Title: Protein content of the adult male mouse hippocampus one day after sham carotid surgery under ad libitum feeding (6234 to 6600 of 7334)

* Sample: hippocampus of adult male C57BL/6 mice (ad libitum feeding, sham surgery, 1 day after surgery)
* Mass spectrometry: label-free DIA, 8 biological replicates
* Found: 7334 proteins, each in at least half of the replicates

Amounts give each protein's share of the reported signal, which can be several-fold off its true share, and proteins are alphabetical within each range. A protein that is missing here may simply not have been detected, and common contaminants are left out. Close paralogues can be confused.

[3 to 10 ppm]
* Aasdhppt (L-aminoadipate-semialdehyde dehydrogenase-phosphopantetheinyl transferase) [Q9CQF6]
* Abca1 (Phospholipid-transporting ATPase ABCA1) [P41233]
* Acvr1c (Activin receptor type-1C) [Q8K348]
* Adam15 (Disintegrin and metalloproteinase domain-containing protein 15) [O88839]
* Adh1 (Alcohol dehydrogenase 1) [P00329]
* Alkbh5 (RNA demethylase ALKBH5) [Q3TSG4]
* Amigo2 (Amphoterin-induced protein 2) [Q80ZD9]
* Amz2 (Archaemetzincin-2) [Q400C8]
* Ankhd1 (Ankyrin repeat and KH domain containing 1) [E9PUR0]
* Aox1 (Aldehyde oxidase 1) [O54754]
* Apbb3 (Amyloid-beta A4 precursor protein-binding family B member 3) [Q8R1C9]
* Arel1 (Apoptosis-resistant E3 ubiquitin protein ligase 1) [Q8CHG5]
* Arhgap31 (Rho GTPase-activating protein 31) [A6X8Z5]
* Arhgef28 (Rho guanine nucleotide exchange factor 28) [P97433]
* Arhgef40 (Rho guanine nucleotide exchange factor 40) [Q3UPH7]
* Ark2n (Protein ARK2N) [Q8BH50]
* Armc9 (LisH domain-containing protein ARMC9) [Q9D2I5]
* Armcx4 (Armadillo repeat containing, X-linked 4) [E9PWM3]
* Asb3 (Ankyrin repeat and SOCS box protein 3) [Q9WV72]
* Ascc2 (Activating signal cointegrator 1 complex subunit 2) [Q91WR3]
* Atf7ip (Activating transcription factor 7-interacting protein 1) [Q7TT18]
* Atg4d (Cysteine protease ATG4D) [Q8BGV9]
* Atp11a (Phospholipid-transporting ATPase IH) [P98197]
* Atp13a2 (Polyamine-transporting ATPase 13A2) [Q9CTG6]
* Atrnl1 (Attractin-like protein 1) [Q6A051]
* B3galt6 (Beta-1,3-galactosyltransferase 6) [Q91Z92]
* Bbs7 (BBSome complex member BBS7) [Q8K2G4]
* Bicd1 (Protein bicaudal D homolog 1) [Q8BR07]
* Brd1 (Bromodomain-containing protein 1) [G5E8P1]
* Brd8 (Bromodomain-containing protein 8) [Q8R3B7]
* Btaf1 (B-TFIID TATA-box binding protein associated factor 1) [E9QAE3]
* Btbd9 (BTB/POZ domain-containing protein 9) [Q8C726]
* Bysl (Bystin) [O54825]
* C1ql2 (Complement C1q-like protein 2) [Q8CFR0]
* Cables1 (CDK5 and ABL1 enzyme substrate 1) [Q9ESJ1]
* CAS1_BOVIN
* Cavin3 (Caveolae-associated protein 3) [Q91VJ2]
* Ccdc85c (Coiled-coil domain-containing protein 85C) [E9Q6B2]
* Ccdc91 (Coiled-coil domain-containing protein 91) [Q9D8L5]
* Ccdc97 (Coiled-coil domain-containing protein 97) [Q9DBT3]
* Ccnt1 (Cyclin-T1) [Q9QWV9]
* Ccnt2 (Cyclin-T2) [Q7TQK0]
* Cd55 (Complement decay-accelerating factor, GPI-anchored) [Q61475]
* Cdc42ep2 (Cdc42 effector protein 2) [Q8JZX9]
* Cdh5 (Cadherin-5) [P55284]
* Cdk13 (Cyclin-dependent kinase 13) [Q69ZA1]
* Cep131 (Centrosomal protein of 131 kDa) [Q62036]
* Cers6 (Ceramide synthase 6) [Q8C172]
* Cfap300 (Cilia- and flagella-associated protein 300) [Q8CC70]
* Chd8 (Chromodomain-helicase-DNA-binding protein 8) [Q09XV5]
* Chga (Chromogranin-A) [P26339]
* Cibar1 (CBY1-interacting BAR domain-containing protein 1) [Q8BP22]
* Clcc1 (Chloride channel CLIC-like protein 1) [Q99LI2]
* Cntn6 (Contactin-6) [Q9JMB8]
* Coa5 (Cytochrome c oxidase assembly factor 5) [Q99M07]
* Cobll1 (Cordon-bleu protein-like 1) [Q3UMF0]
* Coil (Coilin) [Q5SU73]
* Col1a1 (Collagen alpha-1(I) chain) [P11087]
* Commd1 (COMM domain-containing protein 1) [Q8K4M5]
* Cox11 (Cytochrome c oxidase assembly protein COX11, mitochondrial) [Q6P8I6]
* Crnkl1 (Crooked neck-like protein 1) [P63154]
* Csf1r (Macrophage colony-stimulating factor 1 receptor) [P09581]
* Ctnnal1 (Alpha-catulin) [O88327]
* Cttnbp2nl (CTTNBP2 N-terminal-like protein) [Q99LJ0]
* Cul7 (Cullin-7) [Q8VE73]
* Cyb5d2 (Neuferricin) [Q5SSH8]
* Cyp20a1 (Cytochrome P450 20A1) [Q8BKE6]
* Dalrd3 (DALR anticodon-binding domain-containing protein 3) [Q6PJN8]
* Dapk3 (Death-associated protein kinase 3) [O54784]
* Dcaf1 (DDB1- and CUL4-associated factor 1) [Q80TR8]
* Dcaf11 (DDB1- and CUL4-associated factor 11) [Q91VU6]
* Dgat1 (Diacylglycerol O-acyltransferase 1) [Q9Z2A7]
* Dhx16 (RNA helicase) [G3X8X0]
* Dhx32 (Putative pre-mRNA-splicing factor ATP-dependent RNA helicase DHX32) [Q8BZS9]
* Dhx35 (RNA helicase) [A2ACQ1]
* Dixdc1 (Dixin) [Q80Y83]
* Dmac2 (Distal membrane-arm assembly complex protein 2) [Q9D7K5]
* Dnaaf10 (Dynein axonemal assembly factor 10) [Q8BGF3]
* Dnaaf5 (Dynein axonemal assembly factor 5) [B9EJR8]
* Dnajc24 (DnaJ homolog subfamily C member 24) [Q91ZF0]
* Dnajc27 (DnaJ homolog subfamily C member 27) [Q8CFP6]
* Dnmt1 (DNA (cytosine-5)-methyltransferase 1) [P13864]
* Doc2b (Double C2-like domain-containing protein beta) [P70169]
* Dph5 (Diphthine methyl ester synthase) [Q9CWQ0]
* Dph7 (Diphthine methyltransferase) [Q9CYU6]
* Dpy30 (Protein dpy-30 homolog) [Q99LT0]
* Dstyk (Dual serine/threonine and tyrosine protein kinase) [Q6XUX1]
* Dvl3 (Segment polarity protein dishevelled homolog DVL-3) [Q61062]
* Dync2li1 (Cytoplasmic dynein 2 light intermediate chain 1) [Q8K0T2]
* Dyrk1b (Dual specificity tyrosine-phosphorylation-regulated kinase 1B) [Q9Z188]
* Ebna1bp2 (Probable rRNA-processing protein EBP2) [Q9D903]
* Edem3 (ER degradation-enhancing alpha-mannosidase-like protein 3) [Q2HXL6]
* Eepd1 (Endonuclease/exonuclease/phosphatase family domain-containing protein 1) [Q3TGW2]
* Efhd1 (EF-hand domain-containing protein D1) [Q9D4J1]
* Egln1 (Egl nine homolog 1) [Q91YE3]
* Eif2d (Eukaryotic translation initiation factor 2D) [Q61211]
* Eif4e3 (Eukaryotic translation initiation factor 4E type 3) [Q9DBB5]
* Eif4ebp2 (Eukaryotic translation initiation factor 4E-binding protein 2) [P70445]
* Elmod2 (ELMO domain-containing protein 2) [Q8BGF6]
* Emc9 (ER membrane protein complex subunit 9) [Q9DB76]
* Ephx4 (Epoxide hydrolase 4) [Q6IE26]
* Ercc2 (General transcription and DNA repair factor IIH helicase subunit XPD) [O08811]
* Fadd (FAS-associated death domain protein) [Q61160]
* Fam107a (Actin-associated protein FAM107A) [Q78TU8]
* Fam135b (Protein FAM135B) [Q9DAI6]
* Farp2 (FERM, ARHGEF and pleckstrin domain-containing protein 2) [Q91VS8]
* Fars2 (Phenylalanine--tRNA ligase, mitochondrial) [Q99M01]
* Fcgr1 (High affinity immunoglobulin gamma Fc receptor I) [P26151]
* Fcgr2 (Low affinity immunoglobulin gamma Fc region receptor II) [P08101]
* Fcho1 (F-BAR domain only protein 1) [Q8K285]
* Fem1aa (Protein fem-1 homolog A-A) [Q9Z2G1]
* Fem1b (Protein fem-1 homolog B) [Q9Z2G0]
* Fig4 (Polyphosphoinositide phosphatase) [Q91WF7]
* Fkbp9 (Peptidyl-prolyl cis-trans isomerase FKBP9) [Q9Z247]
* Flt1 (Vascular endothelial growth factor receptor 1) [P35969]
* Folr1 (Folate receptor alpha) [P35846]
* Fpgt (Fucose-1-phosphate guanylyltransferase) [G5E8F4]
* Fut9 (4-galactosyl-N-acetylglucosaminide 3-alpha-L-fucosyltransferase 9) [O88819]
* Gab2 (GRB2-associated-binding protein 2) [Q9Z1S8]
* Galnt1 (Polypeptide N-acetylgalactosaminyltransferase 1) [O08912]
* Galnt18 (Polypeptide N-acetylgalactosaminyltransferase 18) [Q8K1B9]
* Gga2 (ADP-ribosylation factor-binding protein GGA2) [Q6P5E6]
* Ggt5 (Glutathione hydrolase 5 proenzyme) [Q9Z2A9]
* Ghdc (GH3 domain-containing protein) [Q99J23]
* Glrb (Glycine receptor subunit beta) [P48168]
* Gramd4 (GRAM domain-containing protein 4) [Q8CB44]
* Grb14 (Growth factor receptor-bound protein 14) [Q9JLM9]
* Grid2 (Glutamate receptor ionotropic, delta-2) [Q61625]
* Grk5 (G protein-coupled receptor kinase 5) [Q8VEB1]
* Gse1 (Genetic suppressor element 1) [Q3U3C9]
* Gsg1l (Germ cell-specific gene 1-like protein) [D3Z7H4]
* Gskip (GSK3B-interacting protein) [Q8BGR8]
* Gstm6 (Glutathione S-transferase Mu 6) [O35660]
* Gtf2f1 (General transcription factor IIF subunit 1) [Q3THK3]
* Gtf2h4 (General transcription factor IIH subunit 4) [O70422]
* Gtf3c2 (General transcription factor 3C polypeptide 2) [Q8BL74]
* Gtf3c5 (General transcription factor 3C polypeptide 5) [Q8R2T8]
* Hacl1 (2-hydroxyacyl-CoA lyase 1) [Q9QXE0]
* Hddc3 (Guanosine-3',5'-bis(diphosphate) 3'-pyrophosphohydrolase MESH1) [Q9D114]
* Helz (Probable helicase with zinc finger domain) [Q6DFV5]
* Hk3 (Hexokinase-3) [Q3TRM8]
* Hrg (Histidine-rich glycoprotein) [Q9ESB3]
* Hspb8 (Heat shock protein beta-8) [Q9JK92]
* Icam1 (Intercellular adhesion molecule 1) [P13597]
* Ifi35 (Interferon-induced 35 kDa protein homolog) [Q9D8C4]
* Ift172 (Intraflagellar transport protein 172 homolog) [Q6VH22]
* Ift81 (Intraflagellar transport protein 81 homolog) [O35594]
* Igfbp4 (Insulin-like growth factor-binding protein 4) [P47879]
* Ighg1 (Ig gamma-1 chain C region, membrane-bound form) [P01869]
* Ighg3 (Immunoglobulin heavy constant gamma 3) [A0A1Y7VJN6]
* Immp2l (Mitochondrial inner membrane protease subunit 2) [Q8BPT6]
* Inppl1 (Phosphatidylinositol 3,4,5-trisphosphate 5-phosphatase 2) [Q6P549]
* Ints14 (Integrator complex subunit 14) [Q8R3P6]
* Ints2 (Integrator complex subunit 2) [Q80UK8]
* Ints4 (Integrator complex subunit 4) [Q8CIM8]
* Ints5 (Integrator complex subunit 5) [Q8CHT3]
* Isg15 (Ubiquitin-like protein ISG15) [Q64339]
* Itgb1bp1 (Integrin beta-1-binding protein 1) [O35671]
* Kcnh3 (Voltage-gated inwardly rectifying potassium channel KCNH3) [Q9WVJ0]
* Kctd1 (BTB/POZ domain-containing protein KCTD1) [Q5M956]
* Kctd21 (BTB/POZ domain-containing protein KCTD21) [Q3URF8]
* Khnyn (Protein KHNYN) [Q80U38]
* Klhl11 (Kelch-like protein 11) [Q8CE33]
* Kpna2 (Importin subunit alpha-1) [P52293]
* Kti12 (Protein KTI12 homolog) [Q9D1R2]
* Kxd1 (KxDL motif-containing protein 1) [Q80XH1]
* Lrg1 (Leucine-rich HEV glycoprotein) [Q91XL1]
* Lrrc10b (Leucine rich repeat containing 10B) [G3XA50]
* Lrrc14 (Leucine-rich repeat-containing protein 14) [Q8VC16]
* Lrrc49 (Leucine-rich repeat-containing protein 49) [Q91YK0]
* Lrrk2 (Leucine-rich repeat serine/threonine-protein kinase 2) [Q5S006]
* Lrrn1 (Leucine-rich repeat neuronal protein 1) [Q61809]
* Lrrn2 (Leucine rich repeat protein 2, neuronal) [Q6PHP6]
* Macir (Macrophage immunometabolism regulator) [Q8VEB3]
* Mad2l1bp (MAD2L1-binding protein) [Q9DCX1]
* Maf1 (Repressor of RNA polymerase III transcription MAF1 homolog) [Q9D0U6]
* Man2b2 (Epididymis-specific alpha-mannosidase) [O54782]
* Map3k13 (Mitogen-activated protein kinase kinase kinase 13) [Q1HKZ5]
* Mapk11 (Mitogen-activated protein kinase 11) [Q9WUI1]
* Mapk4 (Mitogen-activated protein kinase 4) [Q6P5G0]
* Mapkapk2 (MAP kinase-activated protein kinase 2) [P49138]
* Med23 (Mediator of RNA polymerase II transcription subunit 23) [Q80YQ2]
* Med4 (Mediator of RNA polymerase II transcription subunit 4) [Q9CQA5]
* Med8 (Mediator of RNA polymerase II transcription subunit 8) [Q9D7W5]
* Mex3d (RNA-binding protein MEX3D) [Q3UE17]
* Mfsd3 (Major facilitator superfamily domain-containing protein 3) [Q5U419]
* Mical2 ([F-actin]-monooxygenase MICAL2) [Q8BML1]
* Mif4gd (MIF4G domain-containing protein) [Q3UBZ5]
* Morf4l1 (Mortality factor 4-like protein 1) [P60762]
* Mospd2 (Motile sperm domain-containing protein 2) [Q9CWP6]
* Mpv17l (Mpv17-like protein) [Q99MS3]
* Mre11 (Double-strand break repair protein MRE11) [Q61216]
* Mrto4 (mRNA turnover protein 4 homolog) [Q9D0I8]
* Msh6 (DNA mismatch repair protein Msh6) [P54276]
* Mtfmt (Methionyl-tRNA formyltransferase, mitochondrial) [Q9D799]
* Mtmr14 (Phosphatidylinositol-3,5-bisphosphate 3-phosphatase MTMR14) [Q8VEL2]
* Mycbp (c-Myc-binding protein) [Q9EQS3]
* Myl1 (Myosin light chain 1/3, skeletal muscle isoform) [P05977]
* Myo5b (Unconventional myosin-Vb) [P21271]
* N4bp1 (NEDD4-binding protein 1) [Q6A037]
* Naa20 (N-alpha-acetyltransferase 20) [P61600]
* Naa38 (N-alpha-acetyltransferase 38, NatC auxiliary subunit) [Q9D2U5]
* Naglu (Alpha-N-acetylglucosaminidase) [O88325]
* Ncoa2 (Nuclear receptor coactivator 2) [Q61026]
* Ncor1 (Nuclear receptor corepressor 1) [Q60974]
* Ndc1 (Nucleoporin NDC1) [Q8VCB1]
* Ndor1 (NADPH-dependent diflavin oxidoreductase 1) [A2AI05]
* Ndufaf6 (NADH dehydrogenase (ubiquinone) complex I, assembly factor 6) [A2AIL4]
* Nectin3 (Nectin-3) [Q9JLB9]
* Nek1 (Serine/threonine-protein kinase Nek1) [P51954]
* Nelfe (Negative elongation factor E) [P19426]
* Nfia (Nuclear factor 1 A-type) [Q02780]
* Nfx1 (Transcriptional repressor NF-X1) [B1AY10]
* Ngb (Neuroglobin) [Q9ER97]
* Nhlrc3 (NHL repeat-containing protein 3) [Q8CCH2]
* Nifk (MKI67 FHA domain-interacting nucleolar phosphoprotein) [Q91VE6]
* Nkiras2 (NF-kappa-B inhibitor-interacting Ras-like protein 2) [Q9CR56]
* Nmnat3 (Nicotinamide/nicotinic acid mononucleotide adenylyltransferase 3) [Q99JR6]
* Nosip (Nitric oxide synthase-interacting protein) [Q9D6T0]
* Npy2r (Neuropeptide Y receptor type 2) [P97295]
* Ntaq1 (Protein N-terminal glutamine amidohydrolase) [Q80WB5]
* Nuak1 (NUAK family SNF1-like kinase 1) [Q641K5]
* Orai2 (Protein orai-2) [Q8BH10]
* Orm1 (Alpha-1-acid glycoprotein 1) [Q60590]
* Pafah2 (Platelet-activating factor acetylhydrolase 2, cytoplasmic) [Q8VDG7]
* Parn (Poly(A)-specific ribonuclease PARN) [Q8VDG3]
* Pbx1 (Pre-B-cell leukemia transcription factor 1) [P41778]
* Pcbp4 (Poly(rC)-binding protein 4) [P57724]
* Pdcd11 (Protein RRP5 homolog) [Q6NS46]
* Pde4dip (Myomegalin) [Q80YT7]
* Pde9a (High affinity cGMP-specific 3',5'-cyclic phosphodiesterase 9A) [O70628]
* Phlpp2 (PH domain leucine-rich repeat-containing protein phosphatase 2) [Q8BXA7]
* Pin4 (Peptidyl-prolyl cis-trans isomerase NIMA-interacting 4) [Q9CWW6]
* Pipox (Peroxisomal sarcosine oxidase) [Q9D826]
* Pkia (cAMP-dependent protein kinase inhibitor alpha) [P63248]
* Pld4 (5'-3' exonuclease PLD4) [Q8BG07]
* Plekhm2 (Pleckstrin homology domain-containing family M member 2) [Q80TQ5]
* Plppr5 (Phospholipid phosphatase-related protein type 5) [Q8BJ52]
* Poglut3 (Protein O-glucosyltransferase 3) [G5E897]
* Pold2 (DNA polymerase delta subunit 2) [O35654]
* Polr3a (DNA-directed RNA polymerase subunit) [B2RXC6]
* Ppil2 (RING-type E3 ubiquitin-protein ligase PPIL2) [Q9D787]
* Ppp4r2 (Serine/threonine-protein phosphatase 4 regulatory subunit 2) [Q0VGB7]
* Prdm2 (PR domain containing 2, with ZNF domain) [A2A7B5]
* Prrt2 (Proline-rich transmembrane protein 2) [E9PUL5]
* Pter (N-acetyltaurine hydrolase) [Q60866]
* Ptpn4 (Tyrosine-protein phosphatase non-receptor type 4) [Q9WU22]
* Pwp1 (Periodic tryptophan protein 1 homolog) [Q99LL5]
* Q922M7 (Ashwin)
* Q9D7E4 (UPF0449 protein C19orf25 homolog)
* Rab40c (Ras-related protein Rab-40C) [Q8VHQ4]
* Rac2 (Ras-related C3 botulinum toxin substrate 2) [Q05144]
* Radil (Ras-associating and dilute domain-containing protein) [Q69Z89]
* Rai1 (Retinoic acid-induced protein 1) [Q61818]
* Rapgef3 (Rap guanine nucleotide exchange factor 3) [Q8VCC8]
* Rassf5 (Ras association domain-containing protein 5) [Q5EBH1]
* Raver2 (Ribonucleoprotein PTB-binding 2) [Q7TPD6]
* Rbfox2 (RNA binding protein fox-1 homolog 2) [Q8BP71]
* Rbm15b (Putative RNA-binding protein 15B) [Q6PHZ5]
* Rbm6 (RNA binding motif protein 6) [S4R1W5]
* Rcsd1 (CapZ-interacting protein) [Q3UZA1]
* Rell1 (RELT-like protein 1) [Q8K2J7]
* Rerg (Ras-related and estrogen-regulated growth inhibitor) [Q8R367]
* Rgs19 (Regulator of G-protein signaling 19) [Q9CX84]
* Rgs3 (Regulator of G-protein signaling 3) [Q9DC04]
* Rmdn2 (Regulator of microtubule dynamics protein 2) [Q8BSE0]
* Rnf220 (E3 ubiquitin-protein ligase Rnf220) [Q6PDX6]
* Rnf40 (E3 ubiquitin-protein ligase BRE1B) [Q3U319]
* Rngtt (mRNA-capping enzyme) [O55236]
* Rpf2 (Ribosome production factor 2 homolog) [Q9JJ80]
* Rpia (Ribose-5-phosphate isomerase) [P47968]
* Rpp30 (Ribonuclease P protein subunit p30) [O88796]
* Rsph4a (Radial spoke head protein 4 homolog A) [Q8BYM7]
* Rtl8c (Cxx1c protein) [Q9D6I0]
* S100a10 (Protein S100-A10) [P08207]
* Safb2 (Scaffold attachment factor B2) [Q80YR5]
* Samd12 (Sterile alpha motif domain-containing protein 12) [Q0VE29]
* Sdf4 (45 kDa calcium-binding protein) [Q61112]
* Secisbp2l (Selenocysteine insertion sequence-binding protein 2-like) [Q6A098]
* Selenos (Selenoprotein S) [Q9BCZ4]
* Senp8 (Sentrin-specific protease 8) [Q9D2Z4]
* Serhl (Serine hydrolase-like protein) [Q9EPB5]
* Sfswap (Splicing factor, suppressor of white-apricot homolog) [Q3USH5]
* Sfxn2 (Sideroflexin-2) [Q925N2]
* Sh3d19 (SH3 domain-containing protein 19) [Q91X43]
* Shc2 (SHC-transforming protein 2) [Q8BMC3]
* Shd (SH2 domain-containing adapter protein D) [O88834]
* Sil1 (Nucleotide exchange factor SIL1) [Q9EPK6]
* Slc11a2 (Natural resistance-associated macrophage protein 2) [P49282]
* Slc16a11 (Monocarboxylate transporter 11) [Q5NC32]
* Slc25a17 (Peroxisomal membrane protein PMP34) [O70579]
* Slc26a6 (Solute carrier family 26 member 6) [Q8CIW6]
* Slc27a3 (Long-chain fatty acid transport protein 3) [O88561]
* Slc29a1 (Equilibrative nucleoside transporter 1) [Q9JIM1]
* Slc30a10 (Calcium/manganese antiporter SLC30A10) [Q3UVU3]
* Slc35b2 (Adenosine 3'-phospho 5'-phosphosulfate transporter 1) [Q91ZN5]
* Slc35f1 (Solute carrier family 35 member F1) [Q8BGK5]
* Slc5a6 (Sodium-dependent multivitamin transporter) [Q5U4D8]
* Slc6a2 (Sodium-dependent noradrenaline transporter) [O55192]
* Slco1a4 (Solute carrier organic anion transporter family member 1A4) [Q9EP96]
* Snrpf (Small nuclear ribonucleoprotein F) [P62307]
* Sod3 (Extracellular superoxide dismutase [Cu-Zn]) [O09164]
* Srp19 (Signal recognition particle 19 kDa protein) [Q9D7A6]
* Stag1 (Cohesin subunit SA-1) [Q9D3E6]
* Stard3 (StAR-related lipid transfer protein 3) [Q61542]
* Stk16 (Serine/threonine-protein kinase 16) [O88697]
* Stk26 (Serine/threonine-protein kinase 26) [Q99JT2]
* Sts (Steryl-sulfatase) [P50427]
* Sugct (Succinyl-CoA:glutarate CoA-transferase) [Q7TNE1]
* Sumf2 (Inactive C-alpha-formylglycine-generating enzyme 2) [Q8BPG6]
* Syk (Tyrosine-protein kinase SYK) [P48025]
* Syvn1 (E3 ubiquitin-protein ligase synoviolin) [Q9DBY1]
* Tapbp (Tapasin) [Q9R233]
* Tbc1d20 (TBC1 domain family member 20) [Q9D9I4]
* Tbc1d25 (TBC1 domain family member 25) [A1A5B6]
* Tbc1d9 (TBC1 domain family member 9) [Q3UYK3]
* Tbl1x (F-box-like/WD repeat-containing protein TBL1X) [Q9QXE7]
* Tdp1 (Tyrosyl-DNA phosphodiesterase 1) [Q8BJ37]
* Tdrd3 (Tudor domain-containing protein 3) [Q91W18]
* Terf2 (Telomeric repeat-binding factor 2) [O35144]
* Tesk1 (Dual specificity testis-specific protein kinase 1) [O70146]
* Tgfbi (Transforming growth factor-beta-induced protein ig-h3) [P82198]
* Tmem115 (Transmembrane protein 115) [Q9WUH1]
* Tmem165 (Putative divalent cation/proton antiporter TMEM165) [P52875]
* Tmem237 (Transmembrane protein 237) [Q3V0J1]
* Tmtc3 (Protein O-mannosyl-transferase TMTC3) [Q8BRH0]
* Tor1aip2 (Torsin-1A-interacting protein 2) [Q8BYU6]
* Tor3a (Torsin-3A) [Q9ER38]
* Tpgs2 (Tubulin polyglutamylase complex subunit 2) [Q66JT5]
* Tpk1 (Thiamine pyrophosphokinase 1) [Q9R0M5]
* Trabd (TraB domain-containing protein) [Q99JY4]
* Traf6 (TNF receptor-associated factor 6) [P70196]
* Trim56 (E3 ubiquitin-protein ligase TRIM56) [Q80VI1]
* Trim67 (Tripartite motif-containing protein 67) [Q505D9]
* Trpc4ap (Short transient receptor potential channel 4-associated protein) [Q9JLV2]
* Tspan5 (Tetraspanin-5) [P62080]
* Tspo (Translocator protein) [P50637]
* Tspyl5 (Testis-specific Y-encoded-like protein 5) [Q69ZB3]
* Tulp4 (Tubby-related protein 4) [Q9JIL5]
* Ubr5 (E3 ubiquitin-protein ligase UBR5) [Q80TP3]
* Ubxn2a (UBX domain-containing protein 2A) [Q99KJ0]
* Ugt1a6 (UDP-glucuronosyltransferase 1A6) [Q64435]
* Uqcc4 (Ubiquinol-cytochrome c reductase complex assembly factor 4) [Q6RUT7]
* Usp12 (Ubiquitin carboxyl-terminal hydrolase 12) [Q9D9M2]
* Usp20 (Ubiquitin carboxyl-terminal hydrolase 20) [Q8C6M1]
* Usp34 (Ubiquitin carboxyl-terminal hydrolase 34) [Q6ZQ93]
* Utp15 (U3 small nucleolar RNA-associated protein 15 homolog) [Q8C7V3]
* Uxs1 (UDP-glucuronic acid decarboxylase 1) [Q91XL3]
* Vezt (Vezatin) [Q3ZK22]
* Vhl (von Hippel-Lindau disease tumor suppressor) [P40338]
* Virma (Protein virilizer homolog) [A2AIV2]
* Vrk3 (Serine/threonine-protein kinase VRK3) [Q8K3G5]
* Vwf (von Willebrand factor) [Q8CIZ8]
* Wdcp (WD repeat and coiled-coil-containing protein) [Q6NV72]
* Wdfy2 (WD repeat and FYVE domain-containing protein 2) [Q8BUB4]
* Wdr19 (WD repeat-containing protein 19) [Q3UGF1]
* Wdr35 (WD repeat-containing protein 35) [Q8BND3]
* Wdr43 (WD repeat-containing protein 43) [Q6ZQL4]
* Xab2 (Pre-mRNA-splicing factor SYF1) [Q9DCD2]
* Ydjc (Carbohydrate deacetylase) [Q14BV6]
* Yeats4 (YEATS domain-containing protein 4) [Q9CR11]
* Zfp512b (Zinc finger protein 512B) [Q6PHP4]
* Zfpl1 (Zinc finger protein-like 1) [Q9DB43]
* Zfr2 (Zinc finger RNA binding protein 2) [E9Q5M4]
* Zmiz2 (Zinc finger MIZ domain-containing protein 2) [Q8CIE2]
* Znf346 (Zinc finger protein 346) [Q9R0B7]
* Znrf1 (E3 ubiquitin-protein ligase ZNRF1) [Q91V17]